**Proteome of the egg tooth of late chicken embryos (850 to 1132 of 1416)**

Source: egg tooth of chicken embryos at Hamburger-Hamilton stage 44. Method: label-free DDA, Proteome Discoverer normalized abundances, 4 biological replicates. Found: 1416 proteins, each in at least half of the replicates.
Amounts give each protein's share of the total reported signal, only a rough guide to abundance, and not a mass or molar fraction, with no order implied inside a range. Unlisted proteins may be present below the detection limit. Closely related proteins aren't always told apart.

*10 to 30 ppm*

| id | description |
| --- | --- |
| 1AAT | B Chain B, CYTOSOLIC ASPARTATE AMINOTRANSFERASE |
| 2C4I | A Chain A, AVIDIN |
| AAB94317.1 | CFR-associated protein p70 |
| AACS | Acetoacetyl-CoA synthetase |
| ACA48584.1 | peptidase D |
| ADRM1 | Proteasomal ubiquitin receptor ADRM1 |
| AGG58385.1 | heat shock protein 70, partial |
| ALN38299.1 | cytochrome c oxidase subunit II, partial (mitochondrion) |
| ARF6 | ADP-ribosylation factor 6 |
| AUD54529.1 | OVA, partial |
| AUD54661.1 | OVA, partial |
| AUD54718.1 | OVA, partial |
| AUD54734.1 | OVA, partial |
| BAE92937.1 | valosin containing protein |
| CAG30981.1 | hypothetical protein RCJMB04_1g10 |
| CAG31055.1 | hypothetical protein RCJMB04_1o14 |
| CAG31187.1 | hypothetical protein RCJMB04_3b8 |
| CAG31885.1 | hypothetical protein RCJMB04_13a24 |
| CAG32416.1 | hypothetical protein RCJMB04_24o2 |
| CAPZB | F-actin-capping protein subunit beta isoforms 1 and 2 |
| CBV09639.1 | unnamed protein product |
| CHORDC1 | Cysteine and histidine-rich domain-containing protein 1 |
| CRK | Adapter molecule crk |
| CSNK2B | Casein kinase II subunit beta |
| DCUN1D1 | DCN1-like protein 1 |
| DDX1 | ATP-dependent RNA helicase DDX1 |
| DENR | Density-regulated protein |
| EIF4A3 | Eukaryotic initiation factor 4A-III |
| EXFABP | Extracellular fatty acid-binding protein |
| GAL11 | Gallinacin-11 |
| ITPA | Inosine triphosphate pyrophosphatase |
| NP_001006204.1 | signal recognition particle subunit SRP68 |
| NP_001012805.2 | dual specificity mitogen-activated protein kinase kinase 3 |
| NP_001012815.2 | 26S proteasome non-ATPase regulatory subunit 5 |
| NP_001025558.2 | E3 ubiquitin-protein ligase ARIH1 |
| NP_001171688.1 | DNA-(apurinic or apyrimidinic site) endonuclease |
| NP_001185577.1 | cystatin B (stefin B) |
| NP_001244301.2 | methionine--tRNA ligase, cytoplasmic |
| NP_001264304.2 | glutathione S-transferase omega-1 |
| NP_001264328.1 | charged multivesicular body protein 5 |
| NP_001264835.1 | 26S proteasome non-ATPase regulatory subunit 10 |
| NP_001265076.2 | beta-galactosidase preproprotein |
| NP_001280244.1 | mannose-1-phosphate guanyltransferase beta |
| NP_001289085.1 | dynein light chain 2, cytoplasmic |
| NP_001376291.1 | core-binding factor subunit beta isoform 1 |
| NP_001376384.1 | vesicle-associated membrane protein-associated protein A isoform 1 |
| NP_001376565.2 | syntenin-2 |
| NP_001383082.1 | tubulin beta-4 chain |
| NP_001384068.1 | V-type proton ATPase subunit E 1 |
| NP_001384251.1 | RNA transcription, translation and transport factor protein isoforfm 2 |
| NP_001384371.1 | tropomyosin alpha-3 chain isoform p |
| NP_990398.1 | 10 kDa heat shock protein, mitochondrial |
| OSTF1 | Osteoclast-stimulating factor 1 |
| PHB2 | Prohibitin-2 |
| PPP1CB | Serine/threonine-protein phosphatase PP1-beta catalytic subunit |
| QSOX1 | Sulfhydryl oxidase 1 |
| RAP1B | Ras-related protein Rap-1b |
| SCIN | Scinderin |
| SCP2 | Sterol carrier protein 2 |
| SEPTIN2 | Septin-2 |
| SNRPB | Small nuclear ribonucleoprotein-associated protein B' |
| STUB1 | E3 ubiquitin-protein ligase CHIP |
| TSN | Translin |
| XP_001236427.2 | hepatoma-derived growth factor |
| XP_015127972.2 | alpha-soluble NSF attachment protein |
| XP_015128730.2 | drebrin-like protein isoform X1 |
| XP_015128744.2 | transcriptional activator protein Pur-beta |
| XP_015142684.1 | very-long-chain 3-oxoacyl-CoA reductase |
| XP_015149231.1 | S56750 single stranded D box binding factor 2 - chicken |
| XP_015153663.2 | glutamate receptor ionotropic, kainate 4 |
| XP_015155678.1 | tropomyosin alpha-4 chain isoform X5 |
| XP_015155864.3 | keratin, type II cytoskeletal cochleal isoform X1 |
| XP_025003927.1 | CYFIP-related Rac1 interactor B isoform X3 |
| XP_025006968.2 | coronin-1B isoform X1 |
| XP_040506604.2 | dolichyl-diphosphooligosaccharide--protein glycosyltransferase subunit 2 isoform X1 |
| XP_040511036.2 | small nuclear ribonucleoprotein Sm D2 |
| XP_040511056.2 | heterogeneous nuclear ribonucleoprotein L isoform X3 |
| XP_040513625.1 | tripeptidyl-peptidase 2 isoform X1 |
| XP_040514275.1 | aldo-keto reductase family 1 member B1 |
| XP_040516374.1 | fatty acid amide hydrolase |
| XP_040516601.1 | chronophin |
| XP_040521507.1 | NPC intracellular cholesterol transporter 1 isoform X1 |
| XP_040521775.1 | endoplasmic reticulum resident protein 44 |
| XP_040522761.1 | chloride intracellular channel protein 5 isoform X2 |
| XP_040524093.1 | WD repeat-containing protein 26 isoform X1 |
| XP_040532202.1 | putative methyltransferase DDB_G0268948 |
| XP_040538545.1 | prenylcysteine oxidase-like |
| XP_040540627.1 | mevalonate kinase |
| XP_040546876.1 | ras-related protein Rab-11A |
| XP_040547667.1 | interferon regulatory factor 6 isoform X1 |
| XP_040547762.1 | keratin, type I cytoskeletal 16 isoform X1 |
| XP_040549013.1 | ubiquitin-like protein 5 |
| XP_040558242.1 | vinculin isoform X1 |
| XP_040558426.1 | ankyrin repeat domain-containing protein 22 isoform X1 |
| XP_046759538.1 | splicing factor, proline- and glutamine-rich isoform X1 |
| XP_046761690.1 | protein farnesyltransferase/geranylgeranyltransferase type-1 subunit alpha isoform X1 |
| XP_046762930.1 | high mobility group protein B1 isoform X2 |
| XP_046775987.1 | surfactant protein A1 isoform X1 |
| XP_046779977.1 | profilin-2 isoform X1 |
| XP_046780495.1 | beta-galactoside-binding lectin isoform X1 |
| XP_046781389.1 | V-type proton ATPase subunit d 1 isoform X1 |
| XP_046782276.1 | ruvB-like 1 isoform X1 |
| XP_046784627.1 | spectrin alpha chain, non-erythrocytic 1 isoform X1 |
| XP_046787600.1 | exportin-7 isoform X4 |
| XP_046789851.1 | mucin-16 isoform X2 |
| XP_046793619.1 | hsp70-binding protein 1 |
| XP_415233.1 | crk-like protein |
| XP_415772.4 | AP-2 complex subunit beta isoform X1 |
| XP_416206.6 | phospholipase B-like 1 |
| XP_416309.5 | cytoskeleton-associated protein 4 |

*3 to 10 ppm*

| gene or accession | description |
| --- | --- |
| 0703290B | tubulin alpha |
| 2KXP | B Chain B, F-actin-capping protein subunit beta isoforms 1 and 2 |
| AAA48793.1 | histone 3.3A |
| AAS90342.1 | elongation factor 1 alpha, partial |
| AAZ38461.1 | soluble epoxide hydrolase |
| ACA48585.1 | RNA binding motif protein, X-linked |
| AUD54554.1 | OVA, partial |
| AUD54576.1 | OVA, partial |
| AUD54581.1 | OVA, partial |
| AUD54686.1 | OVA, partial |
| BAE16762.1 | complement regulatory GPI-anchor protein |
| CAC33541.1 | U2snRNP auxiliary factor small subunit |
| CAG31196.1 | hypothetical protein RCJMB04_3c21 |
| CAG31233.1 | hypothetical protein RCJMB04_3h19 |
| CAG31275.1 | hypothetical protein RCJMB04_4j7 |
| CAG31406.1 | hypothetical protein RCJMB04_5p24 |
| CAG31532.1 | hypothetical protein RCJMB04_7i14 |
| CAG31541.1 | hypothetical protein RCJMB04_7l22 |
| CAG31629.1 | hypothetical protein RCJMB04_8o6 |
| CAG32080.1 | hypothetical protein RCJMB04_17f8 |
| CAG32161.1 | hypothetical protein RCJMB04_19c24 |
| CAG32210.1 | hypothetical protein RCJMB04_20c5 |
| CAG32321.1 | hypothetical protein RCJMB04_23a9 |
| CAG32362.1 | hypothetical protein RCJMB04_23l24 |
| CAG32510.1 | hypothetical protein RCJMB04_27n8 |
| CAH65015.1 | hypothetical protein RCJMB04_1c12 |
| CDV3 | Protein CDV3 homolog |
| CFL2 | Cofilin-2 |
| CKB | Creatine kinase B-type |
| CSNK2A1 | Casein kinase II subunit alpha |
| DAB27252.1 | TPA_exp: arginine methyltransferase 1 variant 2 |
| DAD1 | Dolichyl-diphosphooligosaccharide--protein glycosyltransferase subunit DAD1 |
| DYNC1LI1 | Cytoplasmic dynein 1 light intermediate chain 1 |
| GSTM2 | Glutathione S-transferase 2 |
| LAMP1 | Lysosome-associated membrane glycoprotein 1 |
| LAMTOR3 | Ragulator complex protein LAMTOR3 |
| LYZ | Lysozyme C |
| MINPP1 | Multiple inositol polyphosphate phosphatase 1 |
| MYH1B | Myosin-1B |
| NP_001001531.1 | RNA-binding protein FUS |
| NP_001006160.2 | oxidized purine nucleoside triphosphate hydrolase |
| NP_001006408.1 | sorting nexin-3 |
| NP_001026728.3 | MOB-like protein phocein |
| NP_001041472.2 | COP9 signalosome complex subunit 8 |
| NP_001156704.1 | glutathione peroxidase 3 precursor |
| NP_001165357.1 | ragulator complex protein LAMTOR5 |
| NP_001186404.1 | charged multivesicular body protein 4c |
| NP_001239006.1 | receptor expression-enhancing protein 5 |
| NP_001264306.1 | 3-mercaptopyruvate sulfurtransferase |
| NP_001264349.1 | type 2 phosphatidylinositol 4,5-bisphosphate 4-phosphatase |
| NP_001264544.2 | dynein light chain roadblock-type 2 |
| NP_001264708.2 | acetyl-CoA acetyltransferase, mitochondrial |
| NP_001289025.1 | SH3 domain-binding glutamic acid-rich-like protein 3 |
| NP_001292069.1 | tubulin alpha-5 chain |
| NP_001305347.1 | heterogeneous nuclear ribonucleoprotein A1 |
| NP_001305920.1 | dolichyl-diphosphooligosaccharide--protein glycosyltransferase subunit STT3A |
| NP_001306269.1 | protein TsetseEP-like |
| NP_001308535.1 | protein disulfide-isomerase TMX3 isoform 1 |
| NP_001376260.1 | protein O-GlcNAcase |
| NP_001376296.1 | moesin |
| NP_001383368.1 | histone H1 |
| NP_001384173.1 | N-alpha-acetyltransferase 50 |
| NP_001384633.1 | probable ATP-dependent RNA helicase DDX6 |
| NP_001384851.1 | cytochrome b5 reductase 3 |
| NP_990009.1 | transformer-2 protein homolog beta isoform 1 |
| NP_990737.2 | Y-box-binding protein 3 |
| P09644 | Tubulin alpha-5 chain |
| P09653 | Tubulin beta-5 chain |
| P20740 | Ovostatin |
| PGP | Glycerol-3-phosphate phosphatase |
| PRPF19 | Pre-mRNA-processing factor 19 |
| RGN | Regucalcin |
| TUFM | Elongation factor Tu, mitochondrial |
| VTO94514.1 | cystathionine beta synthase |
| XP_001232614.1 | ATP synthase subunit d, mitochondrial |
| XP_001235757.3 | acid sphingomyelinase-like phosphodiesterase 3a isoform X1 |
| XP_003640457.1 | DCC-interacting protein 13-beta |
| XP_003641499.1 | protein ABHD12B isoform X1 |
| XP_004935101.1 | U1 small nuclear ribonucleoprotein C isoform X1 |
| XP_004935475.2 | striatin isoform X1 |
| XP_004942166.2 | protein transport protein Sec31B isoform X1 |
| XP_004943823.2 | unconventional myosin-Ie isoform X1 |
| XP_004944176.1 | splicing factor 3B subunit 3 |
| XP_015131754.2 | heterogeneous nuclear ribonucleoprotein D0 isoform X1 |
| XP_015133218.2 | glycoprotein Xg |
| XP_015133796.1 | non-POU domain-containing octamer-binding protein isoform X1 |
| XP_015134268.1 | tropomyosin alpha-1 chain isoform X5 |
| XP_015134461.3 | tight junction protein ZO-1 isoform X1 |
| XP_015134625.1 | nuclear pore complex protein Nup93 isoform X1 |
| XP_015135138.2 | E3 ubiquitin-protein ligase LRSAM1 isoform X1 |
| XP_015135512.3 | tuftelin isoform X1 |
| XP_015136410.2 | tripeptidyl-peptidase 1 |
| XP_015139134.2 | 3'(2'),5'-bisphosphate nucleotidase 1 isoform X1 |
| XP_015144800.1 | ribulose-phosphate 3-epimerase isoform X1 |
| XP_015147495.1 | COP9 signalosome complex subunit 2 isoform X1 |
| XP_015147671.2 | protein unc-45 homolog A isoform X1 |
| XP_015147986.2 | cytoplasmic dynein 1 light intermediate chain 2 isoform X1 |
| XP_015148206.1 | IST1 homolog isoform X1 |
| XP_015149155.1 | methionine adenosyltransferase 2 subunit beta |
| XP_015150790.2 | phosphoribosyl pyrophosphate synthase-associated protein 1 isoform X2 |
| XP_015155614.1 | regulator of nonsense transcripts 1 isoform X1 |
| XP_015155848.3 | coatomer subunit zeta-1 isoform X1 |
| XP_015158187.3 | peptidyl-prolyl cis-trans isomerase NIMA-interacting 1 |
| XP_024997825.2 | complement component 1 Q subcomponent-binding protein, mitochondrial isoform X1 |
| XP_024998626.2 | S-adenosylmethionine synthase |
| XP_025000347.1 | transitional endoplasmic reticulum ATPase isoform X2 |
| XP_025003152.1 | autophagy-related protein 9B |
| XP_025003829.2 | sperm-associated antigen 1 isoform X1 |
| XP_025008576.1 | vesicle-trafficking protein SEC22b isoform X1 |
| XP_040503431.1 | calcium-regulated heat-stable protein 1 |
| XP_040508295.1 | acidic leucine-rich nuclear phosphoprotein 32 family member E isoform X1 |
| XP_040508519.1 | interleukin enhancer-binding factor 2 isoform X2 |
| XP_040508557.2 | lysosomal acid glucosylceramidase-like isoform X1 |
| XP_040509508.1 | DAZ-associated protein 1 isoform X1 |
| XP_040509862.1 | very-long-chain enoyl-CoA reductase isoform X1 |
| XP_040510846.1 | keratin, type II cytoskeletal cochleal |
| XP_040512756.1 | serine protease 27-like isoform X1, partial |
| XP_040512781.1 | fructose-bisphosphate aldolase A |
| XP_040512883.1 | neutral alpha-glucosidase AB isoform X1, partial |
| XP_040513204.2 | prefoldin subunit 6 isoform X4 |
| XP_040513372.1 | NHP2-like protein 1 |
| XP_040514062.1 | tetratricopeptide repeat protein 38 |
| XP_040524986.1 | afadin isoform X1 |
| XP_040525309.1 | immunoglobulin-binding protein 1 isoform X1 |
| XP_040528062.1 | protein AHNAK2 isoform X1 |
| XP_040530596.1 | PDZ and LIM domain protein 1 isoform X6 |
| XP_040530603.1 | transmembrane 9 superfamily member 3 isoform X1 |
| XP_040530727.1 | bifunctional 3'-phosphoadenosine 5'-phosphosulfate synthase 2 isoform X6 |
| XP_040531998.1 | splicing factor 3B subunit 1 isoform X1 |
| XP_040533991.1 | FAS-associated factor 1 isoform X1 |
| XP_040534105.1 | tissue factor |
| XP_040536910.1 | C-factor |
| XP_040538397.1 | NEDD8-activating enzyme E1 catalytic subunit isoform X5 |
| XP_040538622.1 | la-related protein 1 isoform X1 |
| XP_040541715.1 | glutamine synthetase |
| XP_040541726.1 | protein Niban 2 isoform X1 |
| XP_040544279.1 | cathepsin Z |
| XP_040545249.1 | rab11 family-interacting protein 1 isoform X1 |
| XP_040545288.1 | erlin-2 |
| XP_040545801.1 | microtubule-actin cross-linking factor 1 isoform X1 |
| XP_040545865.1 | UDP-glucose 4-epimerase isoform X3 |
| XP_040546694.1 | lysosomal acid glucosylceramidase-like |
| XP_040546854.1 | NAD(P)H-hydrate epimerase |
| XP_040547222.1 | mitogen-activated protein kinase 13 isoform X1 |
| XP_040547753.1 | keratin, type I cytoskeletal 13 |
| XP_040552963.1 | protein yippee-like 5 isoform X1 |
| XP_040558243.1 | phytanoyl-CoA hydroxylase-interacting protein-like isoform X1 |
| XP_040561922.1 | ceruloplasmin isoform X2 |
| XP_040562488.1 | sorting nexin-1 isoform X1 |
| XP_046755351.1 | anamorsin isoform X1 |
| XP_046756203.1 | transmembrane protein 40 |
| XP_046756294.1 | polyadenylate-binding protein-interacting protein 2 isoform X1 |
| XP_046758350.1 | aldehyde dehydrogenase family 3 member A2 isoform X1 |
| XP_046762166.1 | 3-hydroxyacyl-CoA dehydrogenase type-2 isoform X2 |
| XP_046764912.1 | parathymosin isoform X3 |
| XP_046772347.1 | C-terminal-binding protein 1 isoform X1 |
| XP_046775061.1 | protein transport protein Sec23A |
| XP_046781716.1 | poly(U)-binding-splicing factor PUF60 isoform X3 |
| XP_046786191.1 | pre-mRNA-processing-splicing factor 8 |
| XP_046786787.1 | mRNA export factor isoform X5 |
| XP_046787314.1 | ATP-dependent RNA helicase DDX19B isoform X1 |
| XP_046787605.1 | synaptobrevin homolog YKT6 isoform X1 |
| XP_046787904.1 | heterogeneous nuclear ribonucleoprotein R isoform X1 |
| XP_046792132.1 | alpha-aminoadipic semialdehyde dehydrogenase isoform X1 |
| XP_046797574.1 | nucleosome assembly protein 1-like 4 isoform X1 |
| XP_046798929.1 | enoyl-CoA hydratase, mitochondrial isoform X1 |
| XP_414019.4 | ran-binding protein 10 isoform X1 |
| XP_415570.5 | dipeptidyl peptidase 2 |
| XP_418088.1 | glycylpeptide N-tetradecanoyltransferase 1 |
| XP_418574.1 | kinesin-1 heavy chain isoform X1 |
| XP_421617.2 | protein transport protein Sec24C isoform X1 |
| XP_423130.5 | diphosphomevalonate decarboxylase |
| XP_423856.7 | tetratricopeptide repeat protein 38 |